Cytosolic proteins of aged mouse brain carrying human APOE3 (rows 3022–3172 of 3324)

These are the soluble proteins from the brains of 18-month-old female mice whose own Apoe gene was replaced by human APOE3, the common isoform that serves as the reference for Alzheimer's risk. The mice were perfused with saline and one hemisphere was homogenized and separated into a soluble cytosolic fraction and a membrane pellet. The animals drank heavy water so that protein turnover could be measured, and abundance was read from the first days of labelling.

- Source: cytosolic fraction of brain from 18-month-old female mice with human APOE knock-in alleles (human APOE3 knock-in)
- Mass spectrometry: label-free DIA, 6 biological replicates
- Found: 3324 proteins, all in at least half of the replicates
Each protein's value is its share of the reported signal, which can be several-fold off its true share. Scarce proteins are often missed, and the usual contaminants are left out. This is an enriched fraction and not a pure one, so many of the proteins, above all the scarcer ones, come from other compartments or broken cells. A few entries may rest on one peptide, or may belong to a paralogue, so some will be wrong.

3022. Kcnj3, G protein-activated inward rectifier potassium channel 1 [P63250]  8.6 ppm, usual location: membrane
3023. Adcy9, Adenylate cyclase type 9 [P51830]  8.6 ppm, usual location: cell membrane
3024. Dtymk, Thymidylate kinase [P97930]  8.5 ppm
3025. Atp2c1, Calcium-transporting ATPase type 2C member 1 [Q80XR2]  8.5 ppm, usual location: Golgi
3026. Ache, Acetylcholinesterase [P21836]  8.5 ppm, usual location: synapse and secreted
3027. Capg, Macrophage-capping protein [P24452]  8.5 ppm, usual location: nucleus and cytoplasm
3028. Mark3, MAP/microtubule affinity-regulating kinase 3 [Q03141]  8.5 ppm, usual location: cell membrane and cell projection
3029. Stat5b, Signal transducer and activator of transcription 5B [P42232]  8.4 ppm, usual location: cytoplasm and nucleus
3030. Khdrbs1, KH domain-containing, RNA-binding, signal transduction-associated protein 1 [Q60749]  8.4 ppm, usual location: nucleus and cytoplasm
3031. Lsm2, U6 snRNA-associated Sm-like protein LSm2 [O35900]  8.4 ppm, usual location: nucleus
3032. Ptpra, Receptor-type tyrosine-protein phosphatase alpha [P18052]  8.4 ppm, usual location: cell membrane and cell junction
3033. Ybx3, Y-box-binding protein 3 [Q9JKB3]  8.4 ppm, usual location: cytoplasm and nucleus
3034. Nup155, Nuclear pore complex protein Nup155 [Q99P88]  8.4 ppm, usual location: nucleus and nuclear pore complex
3035. Rdh14, Retinol dehydrogenase 14 [Q9ERI6]  8.3 ppm
3036. Icmt, Protein-S-isoprenylcysteine O-methyltransferase [Q9EQK7]  8.3 ppm, usual location: endoplasmic reticulum
3037. Aifm3, Apoptosis-inducing factor 3 [Q3TY86]  8.2 ppm, usual location: mitochondrion
3038. Prpf3, U4/U6 small nuclear ribonucleoprotein Prp3 [Q922U1]  8.2 ppm, usual location: nucleus
3039. Cnnm2, Metal transporter CNNM2 [Q3TWN3]  8.2 ppm, usual location: cell membrane
3040. Dnajb1, DnaJ homolog subfamily B member 1 [Q9QYJ3]  8.2 ppm, usual location: cytoplasm and nucleus
3041. Arfip1, Arfaptin-1 [G5E8V9]  8.2 ppm, usual location: Golgi
3042. Vamp7, Vesicle-associated membrane protein 7 [P70280]  8.2 ppm, usual location: cytoplasmic vesicle and secretory vesicle membrane
3043. Comtd1, Catechol O-methyltransferase domain-containing protein 1 [Q8BIG7]  8.1 ppm, usual location: membrane
3044. Araf, Serine/threonine-protein kinase A-Raf [P04627]  8.1 ppm
3045. Hmgb2, High mobility group protein B2 [P30681]  8.1 ppm, usual location: nucleus and chromosome
3046. Pde4d, 3',5'-cyclic-AMP phosphodiesterase 4D [Q01063]  8 ppm, usual location: cytoplasm and membrane
3047. Snrnp200, U5 small nuclear ribonucleoprotein 200 kDa helicase [Q6P4T2]  8 ppm, usual location: nucleus
3048. Pklr, Pyruvate kinase PKLR [P53657]  8 ppm
3049. Fgb, Fibrinogen beta chain [Q8K0E8]  8 ppm, usual location: secreted
3050. Hecw2, E3 ubiquitin-protein ligase HECW2 [Q6I6G8]  7.9 ppm, usual location: cytoplasm and cytoskeleton
3051. Commd7, COMM domain-containing protein 7 [Q8BG94]  7.9 ppm, usual location: cytoplasmic vesicle
3052. Dusp23, Dual specificity protein phosphatase 23 [Q6NT99]  7.9 ppm, usual location: cytoplasm and cytosol
3053. Q9CWU4, UPF0690 protein C1orf52 homolog  7.9 ppm
3054. Hhatl, Protein-cysteine N-palmitoyltransferase HHAT-like protein [Q9D1G3]  7.9 ppm, usual location: endoplasmic reticulum
3055. Dpys, Dihydropyrimidinase [Q9EQF5]  7.8 ppm
3056. Naa30, N-alpha-acetyltransferase 30 [Q8CES0]  7.7 ppm, usual location: cytoplasm and nucleus
3057. Slc9a6, Sodium/hydrogen exchanger 6 [A1L3P4]  7.6 ppm, usual location: endosome membrane and recycling endosome membrane
3058. Nek9, Serine/threonine-protein kinase Nek9 [Q8K1R7]  7.6 ppm, usual location: cytoplasm and nucleus
3059. Svop, Synaptic vesicle 2-related protein [Q8BFT9]  7.6 ppm, usual location: cytoplasmic vesicle and secretory vesicle
3060. Ngb, Neuroglobin [Q9ER97]  7.6 ppm, usual location: cytoplasm and cytosol
3061. Luc7l, Putative RNA-binding protein Luc7-like 1 [Q9CYI4]  7.6 ppm
3062. Apoo, MICOS complex subunit Mic26 [Q9DCZ4]  7.4 ppm, usual location: mitochondrion and endoplasmic reticulum
3063. Armh3, Armadillo-like helical domain-containing protein 3 [Q6PD19]  7.4 ppm, usual location: Golgi and cytoplasm
3064. Bcam, Basal cell adhesion molecule [Q9R069]  7.3 ppm, usual location: cell membrane
3065. Prnp, Major prion protein [P04925]  7.3 ppm, usual location: cell membrane and Golgi
3066. Znrd2, Protein ZNRD2 [P56873]  7.3 ppm, usual location: cytoplasm
3067. Tbck, TBC domain-containing protein kinase-like protein [Q8BM85]  7.3 ppm, usual location: cytoplasm and cytoskeleton
3068. Stk25, Serine/threonine-protein kinase 25 [Q9Z2W1]  7.3 ppm, usual location: cytoplasm and Golgi
3069. Lysmd1, LysM and putative peptidoglycan-binding domain-containing protein 1 [Q9D0E3]  7.3 ppm
3070. Nectin1, Nectin-1 [Q9JKF6]  7.3 ppm, usual location: cell membrane and cell junction
3071. Cmip, C-Maf-inducing protein [Q9D486]  7.2 ppm, usual location: nucleus and cytoplasm
3072. Acap2, Arf-GAP with coiled-coil, ANK repeat and PH domain-containing protein 2 [Q6ZQK5]  7.2 ppm, usual location: endosome membrane and cell membrane
3073. Akap9, A-kinase anchor protein 9 [Q70FJ1]  7.2 ppm, usual location: Golgi and cytoplasm
3074. Fbxo42, F-box only protein 42 [Q6PDJ6]  7.2 ppm
3075. Rgs20, Regulator of G-protein signaling 20 [Q9QZB1]  7.1 ppm, usual location: membrane and nucleus
3076. Kdm1a, Lysine-specific histone demethylase 1A [Q6ZQ88]  7.1 ppm, usual location: nucleus and chromosome
3077. Phb1, Prohibitin 1 [P67778]  7.1 ppm, usual location: mitochondrion and nucleus
3078. Cyp2a5, Cytochrome P450 2A5 [P20852]  7.1 ppm, usual location: endoplasmic reticulum and microsome membrane
3079. Capn1, Calpain-1 catalytic subunit [O35350]  7 ppm, usual location: cytoplasm and cell membrane
3080. Limk1, LIM domain kinase 1 [P53668]  7 ppm, usual location: cytoplasm and nucleus
3081. Becn1, Beclin-1 [O88597]  7 ppm, usual location: cytoplasm and Golgi
3082. S100a5, Protein S100-A5 [P63084]  7 ppm
3083. Cers1, Ceramide synthase 1 [P27545]  7 ppm, usual location: endoplasmic reticulum
3084. Daam1, Disheveled-associated activator of morphogenesis 1 [Q8BPM0]  6.9 ppm, usual location: cytoplasm and cytoskeleton
3085. Sars2, Serine--tRNA ligase, mitochondrial [Q9JJL8]  6.9 ppm, usual location: mitochondrion
3086. Cacng8, Voltage-dependent calcium channel gamma-8 subunit [Q8VHW2]  6.8 ppm, usual location: cell membrane and postsynaptic density membrane
3087. Lmtk2, Serine/threonine-protein kinase LMTK2 [Q3TYD6]  6.8 ppm, usual location: membrane
3088. Ccdc47, PAT complex subunit CCDC47 [Q9D024]  6.8 ppm, usual location: endoplasmic reticulum and rough endoplasmic reticulum membrane
3089. Pold2, DNA polymerase delta subunit 2 [O35654]  6.8 ppm, usual location: nucleus
3090. Lamtor3, Ragulator complex protein LAMTOR3 [O88653]  6.8 ppm, usual location: late endosome membrane
3091. Pcdhga4, Protocadherin gamma-A4 [Q91XY4]  6.8 ppm, usual location: cell membrane
3092. Ddx18, ATP-dependent RNA helicase DDX18 [Q8K363]  6.7 ppm, usual location: nucleus and nucleolus
3093. Fdx1, Adrenodoxin, mitochondrial [P46656]  6.7 ppm, usual location: mitochondrion
3094. Dkk3, Dickkopf-related protein 3 [Q9QUN9]  6.7 ppm, usual location: secreted
3095. Snx7, Sorting nexin-7 [Q9CY18]  6.7 ppm, usual location: early endosome membrane
3096. Eml4, Echinoderm microtubule-associated protein-like 4 [Q3UMY5]  6.7 ppm, usual location: cytoplasm and cytoskeleton
3097. Fyn, Tyrosine-protein kinase Fyn [P39688]  6.7 ppm, usual location: cytoplasm and nucleus
3098. Cntn3, Contactin-3 [Q07409]  6.7 ppm, usual location: cell membrane
3099. Vps8, Vacuolar protein sorting-associated protein 8 homolog [Q0P5W1]  6.7 ppm
3100. Kiaa1671, Uncharacterized protein KIAA1671 [Q8BRV5]  6.6 ppm
3101. Agtpbp1, Cytosolic carboxypeptidase 1 [Q641K1]  6.6 ppm, usual location: cytoplasm and cytosol
3102. Dph7, Diphthine methyltransferase [Q9CYU6]  6.6 ppm
3103. Chmp6, Charged multivesicular body protein 6 [P0C0A3]  6.6 ppm, usual location: endomembrane system and endosome membrane
3104. Arhgef10, Rho guanine nucleotide exchange factor 10 [Q8C033]  6.6 ppm
3105. Rpl35, Large ribosomal subunit protein uL29 [Q6ZWV7]  6.5 ppm, usual location: cytoplasm
3106. Iscu, Iron-sulfur cluster assembly enzyme ISCU [Q9D7P6]  6.5 ppm, usual location: mitochondrion
3107. Atg16l1, Autophagy-related protein 16-1 [Q8C0J2]  6.4 ppm, usual location: cytoplasm and preautophagosomal structure membrane
3108. Pmch, Pro-MCH [P56942]  6.4 ppm, usual location: secreted
3109. Fkbp15, FK506-binding protein 15 [Q6P9Q6]  6.4 ppm, usual location: cytoplasm and cell projection
3110. Rnf170, E3 ubiquitin-protein ligase RNF170 [Q8CBG9]  6.4 ppm, usual location: endoplasmic reticulum
3111. Ubl4a, Ubiquitin-like protein 4A [P21126]  6.3 ppm, usual location: cytoplasm and cytosol
3112. Jpt2, Jupiter microtubule associated homolog 2 [Q6PGH2]  6.2 ppm, usual location: cytoplasm and nucleus
3113. Rbck1, RanBP-type and C3HC4-type zinc finger-containing protein 1 [Q9WUB0]  6.2 ppm
3114. Thrap3, Thyroid hormone receptor-associated protein 3 [Q569Z6]  6.2 ppm, usual location: nucleus and nucleoplasm
3115. Nudt4, Diphosphoinositol polyphosphate phosphohydrolase 2 [Q8R2U6]  6.2 ppm, usual location: cytoplasm
3116. Atg9a, Autophagy-related protein 9A [Q68FE2]  6.2 ppm, usual location: preautophagosomal structure membrane and cytoplasmic vesicle
3117. Trim32, E3 ubiquitin-protein ligase TRIM32 [Q8CH72]  6.2 ppm, usual location: cytoplasm
3118. Astn1, Astrotactin-1 [Q61137]  6.1 ppm, usual location: cell membrane and perikaryon
3119. Psmg2, Proteasome assembly chaperone 2 [Q9EST4]  6.1 ppm, usual location: nucleus
3120. Tle3, Transducin-like enhancer protein 3 [Q08122]  6.1 ppm, usual location: nucleus
3121. Asph, Aspartyl/asparaginyl beta-hydroxylase [Q8BSY0]  6.1 ppm, usual location: endoplasmic reticulum and sarcoplasmic reticulum membrane
3122. Armc1, Armadillo repeat-containing protein 1 [Q9D7A8]  6.1 ppm, usual location: cytoplasm and mitochondrion
3123. Pcid2, PCI domain-containing protein 2 [Q8BFV2]  6.1 ppm, usual location: cytoplasm and nucleus
3124. Rprd1b, Regulation of nuclear pre-mRNA domain-containing protein 1B [Q9CSU0]  6.1 ppm, usual location: nucleus
3125. Eef1akmt2, EEF1A lysine methyltransferase 2 [Q9D853]  6.1 ppm, usual location: cytoplasm and nucleus
3126. Inpp5f, Phosphatidylinositide phosphatase SAC2 [Q8CDA1]  6.1 ppm, usual location: membrane and clathrin-coated pit
3127. Igsf21, Immunoglobulin superfamily member 21 [Q7TNR6]  6 ppm, usual location: postsynaptic cell membrane
3128. Akap7, A-kinase anchor protein 7 isoform gamma [Q7TN79]  6 ppm, usual location: nucleus and cytoplasm
3129. Ablim1, Actin-binding LIM protein 1 [Q8K4G5]  6 ppm, usual location: cytoplasm and cytoskeleton
3130. Fam91a1, Protein FAM91A1 [Q3UVG3]  6 ppm, usual location: Golgi and cytoplasmic vesicle
3131. Rer1, Protein RER1 [Q9CQU3]  6 ppm, usual location: Golgi
3132. Rpap1, RNA polymerase II-associated protein 1 [Q80TE0]  5.9 ppm, usual location: nucleus
3133. Dagla, Diacylglycerol lipase-alpha [Q6WQJ1]  5.9 ppm, usual location: cell membrane and cell projection
3134. Aga, N(4)-(beta-N-acetylglucosaminyl)-L-asparaginase [Q64191]  5.8 ppm, usual location: lysosome
3135. Atad1, Outer mitochondrial transmembrane helix translocase [Q9D5T0]  5.8 ppm, usual location: mitochondrion and peroxisome
3136. Golga4, Golgin subfamily A member 4 [Q91VW5]  5.7 ppm, usual location: cytoplasm and Golgi
3137. Mtrex, Exosome RNA helicase MTR4 [Q9CZU3]  5.7 ppm, usual location: nucleus and nucleoplasm
3138. Ddrgk1, DDRGK domain-containing protein 1 [Q80WW9]  5.7 ppm, usual location: endoplasmic reticulum
3139. Pip4p2, Type 2 phosphatidylinositol 4,5-bisphosphate 4-phosphatase [Q9CZX7]  5.7 ppm, usual location: late endosome membrane and lysosome
3140. Pigt, GPI-anchor transamidase component PIGT [Q8BXQ2]  5.6 ppm, usual location: endoplasmic reticulum
3141. Luc7l2, Putative RNA-binding protein Luc7-like 2 [Q7TNC4]  5.6 ppm, usual location: nucleus and nucleoplasm
3142. Sec61a2, Protein transport protein Sec61 subunit alpha isoform 2 [Q9JLR1]  5.5 ppm, usual location: endoplasmic reticulum
3143. Arpp21, cAMP-regulated phosphoprotein 21 [Q9DCB4]  5.5 ppm, usual location: cytoplasm
3144. Myadm, Myeloid-associated differentiation marker [O35682]  5.5 ppm, usual location: membrane
3145. Ankrd28, Serine/threonine-protein phosphatase 6 regulatory ankyrin repeat subunit A [Q505D1]  5.5 ppm, usual location: nucleus and nucleoplasm
3146. Ndufv3, NADH dehydrogenase [ubiquinone] flavoprotein 3, mitochondrial [Q8BK30]  5.5 ppm, usual location: mitochondrion
3147. Polr2a, DNA-directed RNA polymerase II subunit RPB1 [P08775]  5.4 ppm, usual location: nucleus and cytoplasm
3148. Bpgm, Bisphosphoglycerate mutase [P15327]  5.4 ppm
3149. Tax1bp3, Tax1-binding protein 3 [Q9DBG9]  5.3 ppm, usual location: cytoplasm and nucleus
3150. Dhrs1, Dehydrogenase/reductase SDR family member 1 [Q99L04]  5.3 ppm, usual location: endoplasmic reticulum
3151. Chmp5, Charged multivesicular body protein 5 [Q9D7S9]  5.3 ppm, usual location: cytoplasm and cytosol
3152. Bcl7a, B-cell CLL/lymphoma 7 protein family member A [Q9CXE2]  5.3 ppm
3153. Arhgap21, Rho GTPase-activating protein 21 [Q6DFV3]  5.3 ppm, usual location: Golgi and cell junction
3154. Mindy2, Ubiquitin carboxyl-terminal hydrolase MINDY-2 [Q6PDI6]  5.2 ppm
3155. Xkr4, XK-related protein 4 [Q5GH67]  5.2 ppm, usual location: cell membrane
3156. Cplx3, Complexin-3 [Q8R1B5]  5.2 ppm, usual location: synapse and cell membrane
3157. Scn1b, Sodium channel regulatory subunit beta-1 [P97952]  5.2 ppm, usual location: cell membrane and perikaryon
3158. Sdcbp, Syntenin-1 [O08992]  5.2 ppm, usual location: cell junction and focal adhesion
3159. Pigu, GPI-anchor transamidase component PIGU [Q8K358]  5.2 ppm, usual location: endoplasmic reticulum
3160. Q9CRC3, UPF0235 protein C15orf40 homolog  5.1 ppm
3161. Pja2, E3 ubiquitin-protein ligase Praja-2 [Q80U04]  5.1 ppm, usual location: cytoplasm and cell membrane
3162. Gtf2i, General transcription factor II-I [Q9ESZ8]  5.1 ppm, usual location: cytoplasm and nucleus
3163. Rab15, Ras-related protein Rab-15 [Q8K386]  5.1 ppm, usual location: cell membrane
3164. Patl1, Protein PAT1 homolog 1 [Q3TC46]  5.1 ppm, usual location: cytoplasm and p-body
3165. Flii, Protein flightless-1 homolog [Q9JJ28]  5 ppm, usual location: nucleus and cytoplasm
3166. Upf2, Regulator of nonsense transcripts 2 [A2AT37]  5 ppm, usual location: cytoplasm and perinuclear region
3167. Slc6a5, Sodium- and chloride-dependent glycine transporter 2 [Q761V0]  4.9 ppm, usual location: cell membrane
3168. Sfxn1, Sideroflexin-1 [Q99JR1]  4.9 ppm, usual location: mitochondrion
3169. Slc7a11, Cystine/glutamate transporter [Q9WTR6]  4.9 ppm, usual location: cell membrane and cell projection
3170. Dcaf11, DDB1- and CUL4-associated factor 11 [Q91VU6]  4.9 ppm
3171. Sephs2, Selenide, water dikinase 2 [P97364]  4.8 ppm
3172. Q9CPS8, Small membrane A-kinase anchor protein  4.7 ppm, usual location: cell membrane